Hyaluronan/mRNA-binding protein domain-containing protein (LOC123182760), Triticum aestivum

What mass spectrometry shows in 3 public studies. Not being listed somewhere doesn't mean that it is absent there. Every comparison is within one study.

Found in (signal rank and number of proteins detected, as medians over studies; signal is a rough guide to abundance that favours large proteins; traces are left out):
wheat flour  rank 770 of 1900 (1 study)
leaf  rank 930 of 2100 (2 studies, 86 to 1800)
sourdough (microbial community with Triticum aestivum)  rank 1300 of 2500 (1 study)